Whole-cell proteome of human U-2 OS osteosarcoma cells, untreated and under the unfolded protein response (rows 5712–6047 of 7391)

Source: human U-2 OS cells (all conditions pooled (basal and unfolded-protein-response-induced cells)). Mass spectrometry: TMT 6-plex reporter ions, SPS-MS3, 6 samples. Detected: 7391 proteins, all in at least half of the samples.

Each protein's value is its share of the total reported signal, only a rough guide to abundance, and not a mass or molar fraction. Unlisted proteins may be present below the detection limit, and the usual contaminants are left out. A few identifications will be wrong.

symbol	protein	share (ppm)
ATP11B	Phospholipid-transporting ATPase IF	16
POMK	Protein O-mannose kinase	16
SLC39A7	Zinc transporter SLC39A7	16
SORBS1	Sorbin and SH3 domain-containing protein 1	16
POP5	Ribonuclease P/MRP protein subunit POP5	16
HAUS2	HAUS augmin-like complex subunit 2	16
GPNMB	Transmembrane glycoprotein NMB	16
SLC25A4	ADP/ATP translocase 1	16
CERS6	Ceramide synthase 6	15
PRKACB	cAMP-dependent protein kinase catalytic subunit beta	15
PALD1	Paladin	15
SORT1	Sortilin	15
MLX	Max-like protein X	15
RAB15	Ras-related protein Rab-15	15
EIF1	Eukaryotic translation initiation factor 1	15
CNRIP1	CB1 cannabinoid receptor-interacting protein 1	15
WDR19	WD repeat-containing protein 19	15
EPG5	Ectopic P granules protein 5 homolog	15
ZNF618	Zinc finger protein 618	15
MRPL53	Large ribosomal subunit protein mL53	15
DVL3	Segment polarity protein dishevelled homolog DVL-3	15
RAB3IL1	Guanine nucleotide exchange factor for Rab-3A	15
LZTS3	Leucine zipper putative tumor suppressor 3	15
AMOTL1	Angiomotin-like protein 1	15
ZNRF2	E3 ubiquitin-protein ligase ZNRF2	15
ASXL2	Putative Polycomb group protein ASXL2	15
PTPRK	Receptor-type tyrosine-protein phosphatase kappa	15
INO80	Chromatin-remodeling ATPase INO80	15
APOO	MICOS complex subunit MIC26	15
STIM2	Stromal interaction molecule 2	15
MYCBP	c-Myc-binding protein	15
NFYA	Nuclear transcription factor Y subunit alpha	15
TUBGCP6	Gamma-tubulin complex component 6	15
TNS2	Tensin-2	15
PIK3CA	Phosphatidylinositol 4,5-bisphosphate 3-kinase catalytic subunit alpha isoform	15
HABP4	Intracellular hyaluronan-binding protein 4	15
UBE2L6	Ubiquitin/ISG15-conjugating enzyme E2 L6	15
CTDSP1	Carboxy-terminal domain RNA polymerase II polypeptide A small phosphatase 1	15
KCTD1	BTB/POZ domain-containing protein KCTD1	15
PHETA2	Sesquipedalian-2	15
SLC39A10	Zinc transporter ZIP10	15
FOXRED2	FAD-dependent oxidoreductase domain-containing protein 2	15
TMT1B	Thiol S-methyltransferase TMT1B	15
SDC4	Syndecan-4	15
MACO1	Macoilin	15
MIS12	Protein MIS12 homolog	15
ELF1	ETS-related transcription factor Elf-1	15
SRRD	SRR1-like protein	15
ANK2	Ankyrin-2	15
ZNF330	Zinc finger protein 330	15
RIN3	Ras and Rab interactor 3	15
PPP1R11	E3 ubiquitin-protein ligase PPP1R11	15
EXTL2	Exostosin-like 2	15
NCOA2	Nuclear receptor coactivator 2	15
LYSMD2	LysM and putative peptidoglycan-binding domain-containing protein 2	15
IRAK4	Interleukin-1 receptor-associated kinase 4	15
BLOC1S5	Biogenesis of lysosome-related organelles complex 1 subunit 5	15
SNX16	Sorting nexin-16	15
GTPBP8	GTP-binding protein 8	15
C11orf54	Ester hydrolase C11orf54	15
TNFAIP1	BTB/POZ domain-containing adapter for CUL3-mediated RhoA degradation protein 2	15
USP37	Ubiquitin carboxyl-terminal hydrolase 37	15
EEF1AKMT2	EEF1A lysine methyltransferase 2	15
TMSB15B	Thymosin beta-15B	15
SBF2	Myotubularin-related protein 13	15
SMAD3	Mothers against decapentaplegic homolog 3	15
RBIS	Ribosomal biogenesis factor	15
RAB27A	Ras-related protein Rab-27A	15
NLRX1	NLR family member X1	15
EMC4	ER membrane protein complex subunit 4	15
DDX39A	ATP-dependent RNA helicase DDX39A	15
MRPL55	Large ribosomal subunit protein mL55	15
PPP1CC	Serine/threonine-protein phosphatase PP1-gamma catalytic subunit	15
SLC4A7	Sodium bicarbonate cotransporter 3	15
CYRIA	CYFIP-related Rac1 interactor A	15
CRTC2	CREB-regulated transcription coactivator 2	15
SENP8	Sentrin-specific protease 8	15
RALGPS2	Ras-specific guanine nucleotide-releasing factor RalGPS2	15
C5orf24	UPF0461 protein C5orf24	15
JUN	Transcription factor Jun	15
USP54	Ubiquitin carboxyl-terminal hydrolase 54	15
TRPM4	Transient receptor potential cation channel subfamily M member 4	15
TGIF1	Homeobox protein TGIF1	15
TLE1	Transducin-like enhancer protein 1	15
CD320	CD320 antigen	15
ARFRP1	ADP-ribosylation factor-related protein 1	15
ACP6	Lysophosphatidic acid phosphatase type 6	15
ARID3A	AT-rich interactive domain-containing protein 3A	15
SENP3	Sentrin-specific protease 3	14
GMPR2	GMP reductase 2	14
STK11	Serine/threonine-protein kinase STK11	14
STK17B	Serine/threonine-protein kinase 17B	14
EEF1AKMT4	EEF1A lysine methyltransferase 4	14
CROT	Peroxisomal carnitine O-octanoyltransferase	14
TOP1MT	DNA topoisomerase I, mitochondrial	14
MYO5C	Unconventional myosin-Vc	14
ARSB	Arylsulfatase B	14
QRSL1	Glutamyl-tRNA(Gln) amidotransferase subunit A, mitochondrial	14
OASL	2'-5'-oligoadenylate synthase-like protein	14
CAPN15	Calpain-15	14
KAT6A	Histone acetyltransferase KAT6A	14
KCTD12	BTB/POZ domain-containing protein KCTD12	14
TIGD1	Tigger transposable element-derived protein 1	14
TRIM4	E3 ubiquitin-protein ligase TRIM4	14
ATPAF2	ATP synthase mitochondrial F1 complex assembly factor 2	14
UQCR10	Cytochrome b-c1 complex subunit 9	14
RAB33B	Ras-related protein Rab-33B	14
CRTC3	CREB-regulated transcription coactivator 3	14
RABL3	Rab-like protein 3	14
DERPC	Decreased expression in renal and prostate cancer protein	14
HELB	DNA helicase B	14
GDAP1	Ganglioside-induced differentiation-associated protein 1	14
GALNT14	Polypeptide N-acetylgalactosaminyltransferase 14	14
FAM162A	Protein FAM162A	14
SREBF2	Sterol regulatory element-binding protein 2	14
CEP192	Centrosomal protein of 192 kDa	14
ACYP1	Acylphosphatase-1	14
ERCC6	DNA excision repair protein ERCC-6	14
DSTYK	Dual serine/threonine and tyrosine protein kinase	14
TSEN2	tRNA-splicing endonuclease subunit Sen2	14
VTI1A	Vesicle transport through interaction with t-SNAREs homolog 1A	14
TREX1	Three-prime repair exonuclease 1	14
SIX1	Homeobox protein SIX1	14
ITGA4	Integrin alpha-4	14
STXBP5	Syntaxin-binding protein 5	14
USP46	Ubiquitin carboxyl-terminal hydrolase 46	14
SLC7A1	High affinity cationic amino acid transporter 1	14
CLOCK	Circadian locomoter output cycles protein kaput	14
POP4	Ribonuclease P protein subunit p29	14
ASAP3	Arf-GAP with SH3 domain, ANK repeat and PH domain-containing protein 3	14
WDR37	WD repeat-containing protein 37	14
CCN2	CCN family member 2	14
KANSL2	KAT8 regulatory NSL complex subunit 2	14
RLIM	E3 ubiquitin-protein ligase RLIM	14
ABCB1	ATP-dependent translocase ABCB1	14
MYADM	Myeloid-associated differentiation marker	14
RNF185	E3 ubiquitin-protein ligase RNF185	14
MCFD2	Multiple coagulation factor deficiency protein 2	14
TRMT11	tRNA (guanine(10)-N(2))-methyltransferase TRMT11	14
MARF1	Meiosis regulator and mRNA stability factor 1	14
STON1	Stonin-1	14
COA1	Cytochrome c oxidase assembly factor 1 homolog	14
WDR45B	WD repeat domain phosphoinositide-interacting protein 3	14
FIS1	Mitochondrial fission 1 protein	14
KDM5B	Lysine-specific demethylase 5B	14
TEDC1	Tubulin epsilon and delta complex protein 1	14
ABL2	Tyrosine-protein kinase ABL2	14
CYHR1	Cysteine and histidine-rich protein 1	14
NAGPA	N-acetylglucosamine-1-phosphodiester alpha-N-acetylglucosaminidase	14
GSTK1	Glutathione S-transferase kappa 1	14
DCAKD	Dephospho-CoA kinase domain-containing protein	14
KLHL18	Kelch-like protein 18	13
UBN2	Ubinuclein-2	13
VPS13B	Intermembrane lipid transfer protein VPS13B	13
ATXN7L3B	Ataxin-7-like protein 3B	13
E2F6	Transcription factor E2F6	13
DPAGT1	UDP-N-acetylglucosamine--dolichyl-phosphate N-acetylglucosaminephosphotransferase	13
TAGLN3	Transgelin-3	13
DKK3	Dickkopf-related protein 3	13
ITM2B	Integral membrane protein 2B	13
ZNF593	Zinc finger protein 593	13
APOBEC3F	DNA dC->dU-editing enzyme APOBEC-3F	13
AZI2	5-azacytidine-induced protein 2	13
RSPRY1	RING finger and SPRY domain-containing protein 1	13
SCAI	Protein SCAI	13
CDK11A	Cyclin-dependent kinase 11A	13
POC1A	POC1 centriolar protein homolog A	13
ZBTB43	Zinc finger and BTB domain-containing protein 43	13
CYTH3	Cytohesin-3	13
ARSA	Arylsulfatase A	13
NDUFS5	NADH dehydrogenase [ubiquinone] iron-sulfur protein 5	13
SMPD1	Sphingomyelin phosphodiesterase	13
CEBPG	CCAAT/enhancer-binding protein gamma	13
COPZ2	Coatomer subunit zeta-2	13
HOOK2	Protein Hook homolog 2	13
ADCK5	Uncharacterized aarF domain-containing protein kinase 5	13
SRCIN1	SRC kinase signaling inhibitor 1	13
GPRIN1	G protein-regulated inducer of neurite outgrowth 1	13
LYSMD1	LysM and putative peptidoglycan-binding domain-containing protein 1	13
CHMP6	Charged multivesicular body protein 6	13
CDC6	Cell division control protein 6 homolog	13
MTRF1L	Peptide chain release factor 1-like, mitochondrial	13
SLC5A6	Sodium-dependent multivitamin transporter	13
PTOV1	Prostate tumor-overexpressed gene 1 protein	13
DCAF10	DDB1- and CUL4-associated factor 10	13
MEX3B	RNA-binding protein MEX3B	13
NOL3	Nucleolar protein 3	13
CINP	Cyclin-dependent kinase 2-interacting protein	13
BBS7	BBSome complex member BBS7	13
ZBTB21	Zinc finger and BTB domain-containing protein 21	13
FTH1	Ferritin heavy chain	13
PATZ1	POZ-, AT hook-, and zinc finger-containing protein 1	13
TMEM87A	Transmembrane protein 87A	13
BANP	Protein BANP	13
KIAA0319L	Dyslexia-associated protein KIAA0319-like protein	13
DENND5B	DENN domain-containing protein 5B	13
EIF5A2	Eukaryotic translation initiation factor 5A-2	13
CARNMT1	Carnosine N-methyltransferase	13
IFT140	Intraflagellar transport protein 140 homolog	13
LARP1B	La-related protein 1B	13
RGP1	RAB6A-GEF complex partner protein 2	13
PLXND1	Plexin-D1	13
SLC12A6	Solute carrier family 12 member 6	13
ZCCHC7	Zinc finger CCHC domain-containing protein 7	13
ESCO2	N-acetyltransferase ESCO2	13
PCLO	Protein piccolo	13
PDK2	[Pyruvate dehydrogenase (acetyl-transferring)] kinase isozyme 2, mitochondrial	13
NUDT12	NAD-capped RNA hydrolase NUDT12	13
PRKRIP1	PRKR-interacting protein 1	13
METTL16	RNA N(6)-adenosine-methyltransferase METTL16	13
TRIM65	E3 ubiquitin-protein ligase TRIM65	13
PRKG1	cGMP-dependent protein kinase 1	13
HS2ST1	Heparan sulfate 2-O-sulfotransferase 1	13
KLHL29	Kelch-like protein 29	13
SEPHS2	Selenide, water dikinase 2	13
LAMA5	Laminin subunit alpha-5	13
AKAP5	A-kinase anchor protein 5	13
ZNF644	Zinc finger protein 644	13
RPS6KB2	Ribosomal protein S6 kinase beta-2	13
SNTA1	Alpha-1-syntrophin	13
HLA-C	HLA class I histocompatibility antigen, C alpha chain	13
ZBTB33	Transcriptional regulator Kaiso	12
PPP3CC	Serine/threonine-protein phosphatase 2B catalytic subunit gamma isoform	12
ZNF639	Zinc finger protein 639	12
AEBP2	Zinc finger protein AEBP2	12
ALDH3B1	Aldehyde dehydrogenase family 3 member B1	12
CCSER2	Serine-rich coiled-coil domain-containing protein 2	12
C1GALT1	Glycoprotein-N-acetylgalactosamine 3-beta-galactosyltransferase 1	12
MINK1	Misshapen-like kinase 1	12
COL5A2	Collagen alpha-2(V) chain	12
FAM117B	Protein FAM117B	12
NME4	Nucleoside diphosphate kinase, mitochondrial	12
ADCY6	Adenylate cyclase type 6	12
APPBP2	Amyloid protein-binding protein 2	12
FHIP2B	FHF complex subunit HOOK-interacting protein 2B	12
RNF220	E3 ubiquitin-protein ligase RNF220	12
ABL1	Tyrosine-protein kinase ABL1	12
SYT2	Synaptotagmin-2	12
CIAO3	Cytosolic iron-sulfur assembly component 3	12
ATAT1	Alpha-tubulin N-acetyltransferase 1	12
SARAF	Store-operated calcium entry-associated regulatory factor	12
EEF2KMT	Protein-lysine N-methyltransferase EEF2KMT	12
ABRAXAS1	BRCA1-A complex subunit Abraxas 1	12
CCNE1	G1/S-specific cyclin-E1	12
TTC14	Tetratricopeptide repeat protein 14	12
SLC25A19	Mitochondrial thiamine pyrophosphate carrier	12
PIAS2	E3 SUMO-protein ligase PIAS2	12
RBM23	Probable RNA-binding protein 23	12
CHRAC1	Chromatin accessibility complex protein 1	12
RTL8C	Retrotransposon Gag-like protein 8C	12
KDM2B	Lysine-specific demethylase 2B	12
GATAD1	GATA zinc finger domain-containing protein 1	12
IQSEC2	IQ motif and SEC7 domain-containing protein 2	12
HLCS	Biotin--protein ligase	12
PJA2	E3 ubiquitin-protein ligase Praja-2	12
LYN	Tyrosine-protein kinase Lyn	12
CCND1	G1/S-specific cyclin-D1	12
DHX35	Probable ATP-dependent RNA helicase DHX35	12
ARNT	Aryl hydrocarbon receptor nuclear translocator	12
ERCC5	DNA excision repair protein ERCC-5	12
ACOT1	Acyl-coenzyme A thioesterase 1	12
CDKN1B	Cyclin-dependent kinase inhibitor 1B	12
RBM4B	RNA-binding protein 4B	12
KIF18B	Kinesin-like protein KIF18B	12
SLC35F6	Solute carrier family 35 member F6	12
TPRG1L	Tumor protein p63-regulated gene 1-like protein	12
RAD9A	Cell cycle checkpoint control protein RAD9A	12
ILRUN	Protein ILRUN	12
DERL1	Derlin-1	12
SNX7	Sorting nexin-7	12
TEAD1	Transcriptional enhancer factor TEF-1	12
PRR14	Proline-rich protein 14	12
RPS6KC1	Ribosomal protein S6 kinase delta-1	12
TMED8	Protein TMED8	12
C6orf47	Uncharacterized protein C6orf47	12
TUSC1	Tumor suppressor candidate gene 1 protein	12
USP38	Ubiquitin carboxyl-terminal hydrolase 38	12
CPTP	Ceramide-1-phosphate transfer protein	12
DHDDS	Dehydrodolichyl diphosphate synthase complex subunit DHDDS	12
UBXN2A	UBX domain-containing protein 2A	12
APOBEC3C	DNA dC->dU-editing enzyme APOBEC-3C	12
RASSF4	Ras association domain-containing protein 4	12
LIMK2	LIM domain kinase 2	12
OSGEPL1	tRNA N6-adenosine threonylcarbamoyltransferase, mitochondrial	12
NUDT16	U8 snoRNA-decapping enzyme	12
MEX3C	RNA-binding E3 ubiquitin-protein ligase MEX3C	12
MIER3	Mesoderm induction early response protein 3	12
FCF1	rRNA-processing protein FCF1 homolog	12
HLA-A	HLA class I histocompatibility antigen, A alpha chain	12
ACVR1	Activin receptor type-1	12
ZNF503	Zinc finger protein 503	12
VPS8	Vacuolar protein sorting-associated protein 8 homolog	12
MYO10	Unconventional myosin-X	12
PRXL2B	Prostamide/prostaglandin F synthase	12
ISG15	Ubiquitin-like protein ISG15	12
RNF139	E3 ubiquitin-protein ligase RNF139	12
GLI3	Transcriptional activator GLI3	12
CHPF	Chondroitin sulfate synthase 2	12
TTC12	Tetratricopeptide repeat protein 12	12
BRMS1L	Breast cancer metastasis-suppressor 1-like protein	12
TRAPPC2L	Trafficking protein particle complex subunit 2-like protein	12
SERPINB5	Serpin B5	12
WWP1	NEDD4-like E3 ubiquitin-protein ligase WWP1	12
SH3BGRL2	SH3 domain-binding glutamic acid-rich-like protein 2	12
SLC49A4	Solute carrier family 49 member 4	12
TBC1D17	TBC1 domain family member 17	11
ZDHHC8	Palmitoyltransferase ZDHHC8	11
ARRB1	Beta-arrestin-1	11
DSP	Desmoplakin	11
OXNAD1	Oxidoreductase NAD-binding domain-containing protein 1	11
SSC4D	Scavenger receptor cysteine-rich domain-containing group B protein	11
YAF2	YY1-associated factor 2	11
ZNF460	Zinc finger protein 460	11
KDSR	3-ketodihydrosphingosine reductase	11
CHCHD1	Small ribosomal subunit protein mS37	11
CD58	Lymphocyte function-associated antigen 3	11
BAK1	Bcl-2 homologous antagonist/killer	11
HPS5	BLOC-2 complex member HPS5	11
NEK6	Serine/threonine-protein kinase Nek6	11
ACSS3	Acyl-CoA synthetase short-chain family member 3, mitochondrial	11
SAPCD2	Suppressor APC domain-containing protein 2	11
SGO2	Shugoshin 2	11
PHC3	Polyhomeotic-like protein 3	11
DIP2A	Disco-interacting protein 2 homolog A	11
LRP6	Low-density lipoprotein receptor-related protein 6	11
CUL9	Cullin-9	11
CYP2S1	Cytochrome P450 2S1	11
KIF13A	Kinesin-like protein KIF13A	11
ATP7A	Copper-transporting ATPase 1	11
ATP13A1	Endoplasmic reticulum transmembrane helix translocase	11
TUBGCP4	Gamma-tubulin complex component 4	11
CCDC127	Coiled-coil domain-containing protein 127	11
LOX	Protein-lysine 6-oxidase	11
CEPT1	Choline/ethanolaminephosphotransferase 1	11
PDE6D	Retinal rod rhodopsin-sensitive cGMP 3',5'-cyclic phosphodiesterase subunit delta	11
PACC1	Proton-activated chloride channel	11